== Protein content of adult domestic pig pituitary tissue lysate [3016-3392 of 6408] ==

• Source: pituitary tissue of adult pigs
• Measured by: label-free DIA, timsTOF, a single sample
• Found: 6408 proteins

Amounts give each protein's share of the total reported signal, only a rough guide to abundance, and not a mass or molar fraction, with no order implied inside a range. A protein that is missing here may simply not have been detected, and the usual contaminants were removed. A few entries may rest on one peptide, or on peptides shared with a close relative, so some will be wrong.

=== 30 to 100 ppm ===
Gene or accession	Protein name
A0A0F6N3N0	MHC class I antigen
A0A287A0G8	Endogenous retrovirus group K member 25 Pol
A0A287ALR8	Protein C12orf4 homolog isoform X1
A0A287BL13	Prolyl 4-hydroxylase subunit alpha-2 isoform X1
A0A480EBX7	Exportin-4
A0A480EHC1	Cytochrome b-c1 complex subunit Rieske, mitochondrial
A0A480EXQ4	FRAS1-related extracellular matrix protein 2
A0A480F315	RNA-binding protein 4B isoform X1
A0A480F531	Dysferlin
A0A480HGI9	Integrin alpha-2
A0A480HRU5	Protein CASP
A0A480HY47	Torsin
A0A480HYA9	C-type mannose receptor 2
A0A480ILX3	Alpha-amylase
A0A480IZI8	Protein scribble homolog
A0A480J3W3	Protein N-terminal asparagine amidohydrolase
A0A480JQU2	DNA repair protein XRCC1
A0A480JRC1	Syndecan
A0A480JU88	long-chain-fatty-acid--CoA ligase
A0A480KA48	Arylsulfatase K
A0A480KT22	DNA replication licensing factor MCM6
A0A480L960	Neuronal pentraxin-2
A0A480LCM5	non-specific serine/threonine protein kinase
A0A480LIS9	Patatin-like phospholipase domain-containing protein 7 isoform a
A0A480M053	Proteasome assembly chaperone 1
A0A480M1Q6	Zinc finger protein 622
A0A480PHJ8	DNA topoisomerase
A0A480PSQ1	Pleckstrin homology domain-containing family M member 2 isoform X3
A0A480PSS8	Vasodilator-stimulated phosphoprotein isoform X1
A0A480Q045	ARF GTPase-activating protein GIT1 isoform 1
A0A480QPG5	Hepatocyte growth factor activator isoform 2 preproprotein
A0A480TFS1	Glutamine amidotransferase-like class 1 domain-containing protein 1
A0A480TLQ3	E3 ubiquitin-protein ligase HACE1
A0A480TPJ5	Interferon regulatory factor 3 isoform X3
A0A480TPN8	Plexin-A3
A0A480U678	CXXC motif containing zinc binding protein
A0A480U7Q0	dolichyl-phosphate beta-glucosyltransferase
A0A480UE90	Myc box-dependent-interacting protein 1 isoform 6
A0A480V553	Set1/Ash2 histone methyltransferase complex subunit ASH2 isoform X1
A0A480V5S8	Protocadherin gamma-B5 isoform 1
A0A480V6R5	Tensin-1 isoform X15
A0A480VY52	StAR-related lipid transfer protein 13 isoform X1
A0A480VYP8	Rab effector Noc2 isoform 1
A0A480W6V1	NADH dehydrogenase [ubiquinone] 1 beta subcomplex subunit 10
A0A480WZS9	tRNA (adenine(58)-N(1))-methyltransferase non-catalytic subunit TRM6
A0A480XDR9	Biglycan
A0A480XE08	Transcription factor 25
A0A480XJB3	Protein FMC1 homolog
A0A480XP77	Translation initiation factor eIF2B subunit delta
A0A480Y3A6	Steroid receptor RNA activator 1 isoform 1
A0A480YUI3	Nucleoredoxin
A0A480Z5D0	Cell division cycle protein 23 homolog
A0A481AY33	Hexosyltransferase
A0A481B110	Ras-related protein Rab-24
A0A481B8A4	Rab GTPase-binding effector protein 1 isoform 1
A0A481BZY7	HCLS1-associated protein X-1
A0A481C317	AP-1 complex subunit mu-1 isoform 2
A0A481C9B1	Cancer-related nucleoside-triphosphatase
A0A481DUG5	Fibulin-7 isoform 1
A0A481DV90	rRNA adenine N(6)-methyltransferase
A0A4X1SDL5	Tyrosine-protein kinase transmembrane receptor ROR2
A0A4X1SEZ3	Poly [ADP-ribose] polymerase
A0A4X1SI97	BolA family member 1
A0A4X1SIK0	Alpha-1,6-mannosyl-glycoprotein 2-beta-N-acetylglucosaminyltransferase
A0A4X1SS91	Fibrillarin
A0A4X1STY4	Ubiquitin-like-conjugating enzyme ATG3
A0A4X1SZY9	non-specific serine/threonine protein kinase
A0A4X1T1T1	DDHD domain-containing protein
A0A4X1T326	Large ribosomal subunit protein uL15m
A0A4X1T3B7	C2H2-type domain-containing protein
A0A4X1T6P7	Cytochrome c oxidase subunit 7C, mitochondrial
A0A4X1TQQ6	TRMT1-like protein
A0A4X1TUN5	Pseudouridine 5-phosphatase
A0A4X1TW56	FHA domain-containing protein
A0A4X1TWX0	WAP four-disulfide core domain protein 2
A0A4X1UC47	Actin-related protein 2/3 complex subunit 5
A0A4X1UJU8	Ku domain-containing protein
A0A4X1UKB4	Hexosyltransferase
A0A4X1UUY6	TBC1 domain family member 23
A0A4X1UW40	Peptidase metallopeptidase domain-containing protein
A0A4X1V7I5	ABC-type glutathione-S-conjugate transporter
A0A4X1VFZ6	Membrane associated guanylate kinase, WW and PDZ domain containing 1
A0A4X1VIX2	Kinesin motor domain-containing protein
A0A4X1VM59	Cadherin domain-containing protein
A0A4X1VXR3	phosphatidylinositol-3,4-bisphosphate 4-phosphatase
A0A4X1VY39	Histone-binding protein RBBP4 N-terminal domain-containing protein
A0A4X1W4A1	Uroporphyrinogen decarboxylase
A0A8D0PBC2	G protein-regulated inducer of neurite outgrowth C-terminal domain-containing protein
A0A8D0PSW4	Importin subunit alpha
A0A8D0Q5S3	GOLD domain-containing protein
A0A8D0RPG4	tRNA (32-2-O)-methyltransferase regulator THADA
A0A8D0RWQ7	Vesicle transport protein
A0A8D0TKG3	RZ-type domain-containing protein
A0A8D0UI90	proline--tRNA ligase
A0A8D0VM08	Transmembrane protein 245
A0A8D0VWE7	Ig-like domain-containing protein
A0A8D0W283	E3 ubiquitin-protein ligase listerin
A0A8D0Y0A8	RAB23, member RAS oncogene family
A0A8D0Z4I4	Aminopeptidase
A0A8D0ZLI6	Large ribosomal subunit protein uL11
A0A8D1G741	Inter-alpha-trypsin inhibitor heavy chain H4
A0A8D1JY69	Importin N-terminal domain-containing protein
A0A8D1KJF9	GPI ethanolamine phosphate transferase 2
A0A8D1LJL5	Armadillo repeat-containing protein 1
A0A8D1LWT3	Mediator of RNA polymerase II transcription subunit 23
A0A8D1QWK5	Nesprin-1
A0A8D1S5D4	High mobility group protein B2
AARS2	Alanine--tRNA ligase
ABCD3	Chemokine (C-X3-C motif) ligand 1
ABCF2	ATP binding cassette subfamily F member 2
ABCF3	ATP binding cassette subfamily F member 3
ACACA	Acetyl-CoA carboxylase 1
ACSF3	Acyl-CoA synthetase family member 3
ACYP2	Acylphosphatase
ADSSL1	Adenylosuccinate synthetase isozyme 1
AIMP2	Aminoacyl tRNA synthase complex-interacting multifunctional protein 2
AKAP9	A-kinase anchoring protein 9
AKT2	non-specific serine/threonine protein kinase
AKT3	non-specific serine/threonine protein kinase
ALG1	Glycosyltransferase subfamily 4-like N-terminal domain-containing protein
ALG10	Dol-P-Glc:Glc(2)Man(9)GlcNAc(2)-PP-Dol alpha-1,2-glucosyltransferase
ALKBH5	RNA demethylase ALKBH5
AMZ2	Archaemetzincin-2
ANKMY2	MYND-type domain-containing protein
AP3S2	Adaptor-related protein complex 3, sigma 2 subunit
ARB2A	ARB2 cotranscriptional regulator A
ARGLU1	Arginine and glutamate rich 1
ARHGEF12	Rho guanine nucleotide exchange factor 12
ARHGEF2	Rho guanine nucleotide exchange factor 2
ARMC8	Armadillo repeat-containing protein 8
ASAP1	Arf-GAP with SH3 domain, ANK repeat and PH domain-containing protein 1 isoform 1
ATG7	Ubiquitin-like modifier-activating enzyme ATG7
ATL2	Atlastin GTPase 2
ATP6V1G1	V-type proton ATPase subunit G
ATPAF2	ATP synthase mitochondrial F1 complex assembly factor 2
ATXN3	ubiquitinyl hydrolase 1
BBS1	Bardet-Biedl syndrome 1
BBS4	RBR-type E3 ubiquitin transferase
BCAS3	BCAS3 microtubule associated cell migration factor
BCL7A	B-cell CLL/lymphoma 7 protein family member A
BCR	BCR activator of RhoGEF and GTPase
BHMT	Betaine--homocysteine S-methyltransferase 1
BPGM	Phosphoglycerate mutase
BRE	BRISC and BRCA1-A complex member 2
BTBD3	BTB domain containing 3
C1GALT1	Glycoprotein-N-acetylgalactosamine 3-beta-galactosyltransferase 1
C1R	complement subcomponent C1r
CADM3	Cell adhesion molecule 3
CAP2	Adenylyl cyclase-associated protein
CCDC6	Coiled-coil domain containing 6
CCN6	Cellular communication network factor 6
CDH1	Cadherin-1
CDKN2AIP	CDKN2A interacting protein
CFL2	Cofilin 2
CHCHD3	Coiled-coil-helix-coiled-coil-helix domain containing 3
CHORDC1	Cysteine and histidine-rich domain-containing protein 1
CLIC4	Chloride intracellular channel protein
CLIP1	CAP-Gly domain containing linker protein 1
CLPTM1L	Lipid scramblase CLPTM1L
CNIH2	Cornichon family AMPA receptor auxiliary protein 2
CNOT10	CCR4-NOT transcription complex subunit 10
CNTN4	Contactin 4
CNTNAP1	Contactin associated protein 1
CREG1	Cellular repressor of E1A stimulated genes 1
CSTB	Cystatin-B
CSTF1	Cleavage stimulation factor 50 kDa subunit
CTPS1	CTP synthase
CTSC	Dipeptidyl peptidase 1
CWF19L1	CWF19-like protein 1
CYB5D2	Neuferricin
DBN1	Drebrin 1
DCAF1	DDB1 and CUL4 associated factor 1
DCAF7	DDB1 and CUL4 associated factor 7
DENND1A	DENN domain containing 1A
DENND4B	DENN domain containing 4B
DENND5B	DENN domain containing 5B
DHRS7B	Dehydrogenase/reductase SDR family member 7B
DHX8	RNA helicase
DIPK2A	Divergent protein kinase domain 2A
DMD	Dystrophin
DNAJC2	DnaJ homolog subfamily C member 2
DNAJC7	DnaJ heat shock protein family (Hsp40) member C7
EHBP1	EH domain binding protein 1
ELOA	Elongin-A
ENKUR	Phosphoribosyltransferase domain-containing protein
ENOPH1	Enolase-phosphatase E1
EPB42	Erythrocyte membrane protein band 4.2
EPS15	Epidermal growth factor receptor pathway substrate 15
EPS8L2	EPS8 signaling adaptor L2
EXOC8	Exocyst complex component 8
FAM160A1	Family with sequence similarity 160 member A1
FBXO4	F-box only protein 4
FCN2	Ficolin (collagen/fibrinogen domain containing lectin) 2 (hucolin)
FIBP	Acidic fibroblast growth factor intracellular-binding protein
FLNC	Filamin C
FRMD1	FERM domain containing 1
FUNDC2	FUN14 domain-containing protein 2
GALNT14	Polypeptide N-acetylgalactosaminyltransferase
GALT	Galactose-1-phosphate uridylyltransferase
GAS6	Growth arrest specific 6
GCA	Grancalcin
GCNT1	Glucosaminyl (N-acetyl) transferase 1, core 2
GDAP2	Ganglioside induced differentiation associated protein 2
GEMIN5	Gem nuclear organelle associated protein 5
GGCX	Gamma-glutamyl carboxylase
GLYR1	Cytokine-like nuclear factor N-PAC
GNB4	G protein subunit beta 4
GOLGA7	Golgin subfamily A member 7
GOLGB1	Golgin B1
GOPC	Golgi associated PDZ and coiled-coil motif containing
GPKOW	G-patch domain and KOW motifs-containing protein
GPR108	G protein-coupled receptor 108
GPRASP1	G protein-coupled receptor associated sorting protein 1
GPRASP2	G protein-coupled receptor associated sorting protein 2
HMBS	hydroxymethylbilane synthase
HS2ST1	Heparan sulfate 2-O-sulfotransferase 1
IGFBPL1	Insulin like growth factor binding protein like 1
IL6ST	Interleukin 6 cytokine family signal transducer
ILKAP	ILK associated serine/threonine phosphatase
ITGAV	Integrin, alpha V
ITPR3	Inositol 1,4,5-trisphosphate receptor
KIAA0319L	KIAA0319 like
KPNA6	Importin subunit alpha
LACTB	Lactamase beta
LAMTOR2	Late endosomal/lysosomal adaptor, MAPK and MTOR activator 2
LARP4B	La ribonucleoprotein 4B
LHPP	Phospholysine phosphohistidine inorganic pyrophosphate phosphatase
LIN7A	Protein lin-7 homolog
LOC100513976	Uncharacterized protein isoform X2
LOC100620900	Elongation factor 1-alpha
LOC110256626	Proline dehydrogenase
LTF	Lactotransferrin
LUC7L2	RNA-binding protein Luc7-like
LYPLAL1	palmitoyl-protein hydrolase
MAK16	Protein MAK16 homolog
MAP2K4	mitogen-activated protein kinase kinase
MINDY3	Ubiquitin carboxyl-terminal hydrolase MINDY
MPC2	Mitochondrial pyruvate carrier
MRPL24	Large ribosomal subunit protein uL24m
MRPL37	Large ribosomal subunit protein mL37
MRPL4	Large ribosomal subunit protein uL4m
MRPS22	Mitochondrial ribosomal protein S22
MSTO1	Protein misato homolog 1
MTCL3	MTCL family member 3
MTMR1	phosphatidylinositol-3,5-bisphosphate 3-phosphatase
MYO1D	Unconventional myosin-Id
NAA25	N-alpha-acetyltransferase 25, NatB auxiliary subunit
NAAA	N-acylethanolamine-hydrolyzing acid amidase
NAALADL2	Inactive N-acetylated-alpha-linked acidic dipeptidase-like protein 2
NAPG	Gamma-soluble NSF attachment protein
NCDN	Neurochondrin
NCKIPSD	NCK interacting protein with SH3 domain
ND5	NADH-ubiquinone oxidoreductase chain 5
NOP58	NOP58 ribonucleoprotein
NPNT	Nephronectin
NT5DC3	5-nucleotidase domain containing 3
NUDT14	Nudix hydrolase 14
NUDT19	Acyl-coenzyme A diphosphatase NUDT19
NUMB	NUMB endocytic adaptor protein
OARD1	O-acyl-ADP-ribose deacylase 1
Oas1	2-5 oligoadenylate synthase
OCLN	Occludin
OGN	Mimecan
OSBPL6	Oxysterol-binding protein
P3H4	Prolyl 3-hydroxylase family member 4 (inactive)
PCYT2	ethanolamine-phosphate cytidylyltransferase
PDAP1	PDGFA associated protein 1
PDCD6	Programmed cell death 6
PDCL	Phosducin like
PDE6D	Retinal rod rhodopsin-sensitive cGMP 3,5-cyclic phosphodiesterase subunit delta
PDLIM5	PDZ and LIM domain 5
PDPK1	3-phosphoinositide-dependent protein kinase 1
PDXP	Pyridoxal phosphatase
PECAM1	Platelet endothelial cell adhesion molecule
PEG10	Paternally expressed 10
PHF24	PHD finger protein 24
PIK3C2A	Phosphatidylinositol-4-phosphate 3-kinase catalytic subunit type 2 alpha
PKN1	protein kinase C
PLA2G4A	Phospholipase A2
PLIN3	Perilipin
PLPBP	Pyridoxal phosphate homeostasis protein
POLDIP2	DNA polymerase delta interacting protein 2
PPFIA1	PTPRF interacting protein alpha 1
PPIL1	Peptidyl-prolyl cis-trans isomerase
PPIP5K2	Inositol hexakisphosphate and diphosphoinositol-pentakisphosphate kinase
PPP1CC	Serine/threonine-protein phosphatase
PPP1R16A	alanine transaminase
PPP2R5D	Serine/threonine-protein phosphatase 2A 56 kDa regulatory subunit
PPP4R1	Protein phosphatase 4 regulatory subunit 1
PRPF31	U4/U6 small nuclear ribonucleoprotein Prp31
PRPF6	Pre-mRNA-processing factor 6
PRSS22	Serine protease 22
PTMA	Prothymosin alpha
PTPRG	protein-tyrosine-phosphatase
PTPRK	protein-tyrosine-phosphatase
PURG	Purine rich element binding protein G
QTRT1	Queuine tRNA-ribosyltransferase catalytic subunit 1
RAB30	Ras-related protein Rab-30
RABEP2	Rab GTPase-binding effector protein 2
RAMP1	Receptor activity-modifying protein 1
RANBP2	RAN binding protein 2
RBM14	RNA binding motif protein 14
RCN2	EF-hand domain-containing protein
RECQL	ATP-dependent DNA helicase
REPS2	RALBP1 associated Eps domain containing 2
RIDA	2-iminobutanoate/2-iminopropanoate deaminase
RIPK1	Receptor interacting serine/threonine kinase 1
RNASEL	2-5A-dependent ribonuclease
RNFT2	F-box and WD repeat domain containing 8
RNLS	Renalase, FAD dependent amine oxidase
RNPS1	RNA-binding protein with serine-rich domain 1
RPA2	Replication protein A 32 kDa subunit isoform 1
SCAI	Suppressor of cancer cell invasion
SEC61G	Protein transport protein Sec61 subunit gamma
SEPHS1	Selenide, water dikinase 1
SEPSECS	O-phosphoseryl-tRNA(Sec) selenium transferase
SERINC1	Serine incorporator 1
SERPINE2	Serpin family E member 2
SERPINF2	Serpin family F member 2
SIRPA	Signal regulatory protein alpha
SLC27A3	long-chain-fatty-acid--CoA ligase
SLC33A1	Solute carrier family 33 member 1
SLC35A2	Solute carrier family 35 member A2
SLC44A1	Choline transporter-like protein
SMARCB1	SWI/SNF related, matrix associated, actin dependent regulator of chromatin, subfamily b, member 1
SMARCD2	SWI/SNF related, matrix associated, actin dependent regulator of chromatin, subfamily d, member 2
SMIM20	Small integral membrane protein 20
SNW1	SNW domain-containing protein 1
SNX9	Sorting nexin
SORCS2	Sortilin related VPS10 domain containing receptor 2
SORT1	Sortilin 1
SPECC1L	Cytospin-A
SRGAP2	SLIT-ROBO Rho GTPase activating protein 2
SRGAP3	SLIT-ROBO Rho GTPase activating protein 3
SRP19	Signal recognition particle 19 kDa protein
ST3GAL6	Type 2 lactosamine alpha-2,3-sialyltransferase
STAG1	Cohesin subunit SA
STAG2	Cohesin subunit SA
STAM2	Signal transducing adaptor molecule 2
STIM1	Stromal interaction molecule 1
STRIP1	Striatin-interacting protein 1
STUB1	E3 ubiquitin-protein ligase CHIP
STX6	Syntaxin 6
SV2A	Synaptic vesicle glycoprotein 2A
TAPBP	TAP binding protein
TDP2	Tyrosyl-DNA phosphodiesterase 2
THBS4	Thrombospondin 4
THG1L	tRNA(His) guanylyltransferase
TM2D3	TM2 domain-containing protein 3
TMBIM6	Bax inhibitor 1
TRAPPC5	Trafficking protein particle complex subunit 5
TRIM29	Tripartite motif containing 29
TSC1	Tuberous sclerosis 1
TSFM	Elongation factor Ts, mitochondrial
TSPAN15	Tetraspanin 15
TSPAN7	Tetraspanin
TSPO	Translocator protein
TSR1	Pre-rRNA-processing protein TSR1 homolog
TTC17	Tetratricopeptide repeat domain 17
TXLNA	Taxilin alpha
TXNDC12	Thioredoxin domain-containing protein 12
TYK2	Tyrosine-protein kinase
U2AF1	U2 small nuclear RNA auxiliary factor 1
VAMP5	Vesicle associated membrane protein 5
VAMP7	Vesicle-associated membrane protein 7
VBP1	Prefoldin subunit 3
VLDLR	Very low density lipoprotein receptor
VPS41	Vacuolar protein sorting-associated protein 41 homolog
WASHC1	WASH complex subunit 1
WDR35	WD repeat-containing protein 35
WDR47	WD repeat domain 47
WDR59	WD repeat domain 59
WDR7	WD repeat domain 7
WDR70	WD repeat-containing protein 70
YIF1B	Protein YIF1
YIPF4	Protein YIPF
YTHDC2	YTH N6-methyladenosine RNA binding protein C2